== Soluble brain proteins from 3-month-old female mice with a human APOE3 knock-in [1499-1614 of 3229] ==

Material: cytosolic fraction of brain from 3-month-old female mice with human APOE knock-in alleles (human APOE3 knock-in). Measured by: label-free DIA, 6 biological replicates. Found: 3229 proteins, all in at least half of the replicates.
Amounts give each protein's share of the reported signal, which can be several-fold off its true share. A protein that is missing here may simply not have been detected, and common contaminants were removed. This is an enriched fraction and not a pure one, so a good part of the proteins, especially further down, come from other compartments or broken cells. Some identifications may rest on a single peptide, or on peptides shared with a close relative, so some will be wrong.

Cold shock domain-containing protein E1 (Csde1): 75 ppm; Neuromodulin (Gap43): 75 ppm; Arf-GAP domain and FG repeat-containing protein 2 (Agfg2): 75 ppm; Heme-binding protein 1 (Hebp1): 75 ppm; Huntingtin-interacting protein 1-related protein (Hip1r): 74 ppm; RasGAP-activating-like protein 1 (Rasal1): 74 ppm; ATP-dependent RNA helicase DDX19A (Ddx19a): 74 ppm; Serine/threonine-protein kinase 24 (Stk24): 74 ppm; Small ribosomal subunit protein eS26 (Rps26): 74 ppm; Ermin (Ermn): 74 ppm; Ubiquitin-like-conjugating enzyme ATG3 (Atg3): 74 ppm; ADP-ribosylation factor-like protein 1 (Arl1): 74 ppm; Transcription factor BTF3 homolog 4 (Btf3l4): 74 ppm; Nicotinate phosphoribosyltransferase (Naprt): 73 ppm; Sodium/calcium exchanger 2 (Slc8a2): 73 ppm; Glycylpeptide N-tetradecanoyltransferase 2 (Nmt2): 73 ppm; Heterogeneous nuclear ribonucleoprotein L (Hnrnpl): 73 ppm.
Ran-binding protein 3 (Ranbp3): 73 ppm; BolA-like protein 1 (Bola1): 73 ppm; Proteasome activator complex subunit 1 (Psme1): 73 ppm; Solute carrier family 2, facilitated glucose transporter member 3 (Slc2a3): 73 ppm; Importin-9 (Ipo9): 72 ppm; Alpha-tubulin N-acetyltransferase 1 (Atat1): 72 ppm; Eukaryotic translation initiation factor 4 gamma 2 (Eif4g2): 72 ppm; Pyridoxine-5'-phosphate oxidase (Pnpo): 72 ppm; Eukaryotic translation initiation factor 4E (Eif4e): 72 ppm; Mitochondrial import inner membrane translocase subunit Tim13 (Timm13): 72 ppm; Intermembrane lipid transfer protein VPS13C (Vps13c): 72 ppm; Serine/threonine-protein kinase WNK2 (Wnk2): 72 ppm; Glycerophosphocholine cholinephosphodiesterase ENPP6 (Enpp6): 72 ppm; RNA transcription, translation and transport factor protein (RTRAF): 72 ppm; Vacuolar protein sorting-associated protein 45 (Vps45): 72 ppm; Neuronal calcium sensor 1 (Ncs1): 71 ppm; SUMO-activating enzyme subunit 1 (Sae1): 71 ppm.
Mannose-1-phosphate guanylyltransferase catalytic subunit beta (Gmppb): 71 ppm; Protein phosphatase 1B (Ppm1b): 71 ppm; Rho guanine nucleotide exchange factor 2 (Arhgef2): 71 ppm; Elongin-C (Eloc): 71 ppm; Splicing factor U2AF 65 kDa subunit (U2af2): 71 ppm; Cysteine-rich protein 2 (Crip2): 71 ppm; Diacylglycerol kinase zeta (Dgkz): 71 ppm; Cullin-associated NEDD8-dissociated protein 2 (Cand2): 71 ppm; Inactive phospholipase C-like protein 2 (Plcl2): 71 ppm; Heat shock protein beta-1 (Hspb1): 71 ppm; Eukaryotic translation initiation factor 3 subunit K (Eif3k): 70 ppm; Splicing factor 3B subunit 3 (Sf3b3): 70 ppm; 5-oxoprolinase (Oplah): 70 ppm; Membrane-associated guanylate kinase, WW and PDZ domain-containing protein 1 (Magi1): 70 ppm; Spliceosome associated factor 3, U4/U6 recycling protein (Sart3): 70 ppm; Protein DDI1 homolog 2 (Ddi2): 70 ppm; Protein FAM98B (Fam98b): 70 ppm.
Acetyl-coenzyme A synthetase, cytoplasmic (Acss2): 70 ppm; Ras-related protein Rap-2b (Rap2b): 70 ppm; Vacuolar protein sorting-associated protein 53 homolog (Vps53): 70 ppm; Large ribosomal subunit protein uL3 (Rpl3): 70 ppm; Eukaryotic initiation factor 4A-III (Eif4a3): 70 ppm; Tyrosine 3-monooxygenase (Th): 70 ppm; Serine/threonine-protein kinase MARK1 (Mark1): 70 ppm; Neuronal pentraxin-1 (Nptx1): 69 ppm; Acyl-CoA-binding domain-containing protein 6 (Acbd6): 69 ppm; Fructosamine-3-kinase (Fn3k): 69 ppm; Protein phosphatase 1F (Ppm1f): 69 ppm; NADH-cytochrome b5 reductase 3 (Cyb5r3): 69 ppm; Synergin gamma (Synrg): 69 ppm; Arfaptin-2 (Arfip2): 69 ppm; Trafficking protein particle complex subunit 2 (Trappc2): 69 ppm; Dual specificity mitogen-activated protein kinase kinase 2 (Map2k2): 69 ppm; Heterogeneous nuclear ribonucleoprotein L-like (Hnrnpll): 69 ppm.
Protein O-GlcNAcase (Oga): 69 ppm; Transportin-3 (Tnpo3): 69 ppm; Iron-sulfur cluster assembly 2 homolog, mitochondrial (Isca2): 69 ppm; Calponin-2 (Cnn2): 69 ppm; Cilia- and flagella-associated protein 36 (Cfap36): 69 ppm; Uroporphyrinogen decarboxylase (Urod): 69 ppm; Phospholipid transfer protein C2CD2L (C2cd2l): 69 ppm; Prostaglandin E synthase 3 (Ptges3): 69 ppm; Translin-associated protein X (Tsnax): 68 ppm; Polyadenylate-binding protein 2 (Pabpn1): 68 ppm; Protein Shroom2 (Shroom2): 68 ppm; FAS-associated factor 1 (Faf1): 68 ppm; Trans-1,2-dihydrobenzene-1,2-diol dehydrogenase (Dhdh): 68 ppm; ADP-ribosylation factor-binding protein GGA1 (Gga1): 68 ppm; Protein OSCP1 (Oscp1): 68 ppm; Intersectin-1 (Itsn1): 68 ppm; E3 ubiquitin-protein ligase CHIP (Stub1): 68 ppm.
cAMP-dependent protein kinase type I-alpha regulatory subunit (Prkar1a): 68 ppm; Peroxisomal multifunctional enzyme type 2 (Hsd17b4): 68 ppm; Thioredoxin reductase 2, mitochondrial (Txnrd2): 68 ppm; Alpha-ketoglutarate-dependent dioxygenase FTO (Fto): 67 ppm; Coatomer subunit beta' (Copb2): 67 ppm; Serine/threonine-protein phosphatase 2A 56 kDa regulatory subunit alpha isoform (Ppp2r5a): 67 ppm; E3 ubiquitin-protein ligase PPP1R11 (Ppp1r11): 67 ppm; Choline/ethanolamine kinase (Chkb): 67 ppm; STE20-like serine/threonine-protein kinase (Slk): 67 ppm; Brefeldin A-inhibited guanine nucleotide-exchange protein 3 (Arfgef3): 67 ppm; Matrin-3 (Matr3): 67 ppm; Phosphomannomutase 2 (Pmm2): 67 ppm; RuvB-like 2 (Ruvbl2): 67 ppm; Neural cell adhesion molecule 2 (Ncam2): 67 ppm; Homer protein homolog 3 (Homer3): 66 ppm; Chromobox protein homolog 3 (Cbx3): 66 ppm; WASH complex subunit 4 (Washc4): 66 ppm.
Estradiol 17-beta-dehydrogenase 11 (Hsd17b11): 66 ppm; Oxaloacetate tautomerase FAHD1, mitochondrial (Fahd1): 66 ppm; Serine/arginine-rich splicing factor 2 (Srsf2): 66 ppm; 1,5-anhydro-D-fructose reductase (Akr1e2): 66 ppm; Large ribosomal subunit protein eL39 (Rpl39): 66 ppm; Serine/threonine-protein kinase BRSK1 (Brsk1): 66 ppm; NAD-dependent malic enzyme, mitochondrial (Me2): 66 ppm; Histamine N-methyltransferase (Hnmt): 66 ppm; Protein LZIC (Lzic): 65 ppm; Polypyrimidine tract-binding protein 2 (Ptbp2): 65 ppm; Diacylglycerol kinase theta (Dgkq): 65 ppm; Brefeldin A-inhibited guanine nucleotide-exchange protein 2 (Arfgef2): 65 ppm; C-Jun-amino-terminal kinase-interacting protein 4 (Spag9): 65 ppm; Myotubularin-related protein 5 (Sbf1): 65 ppm.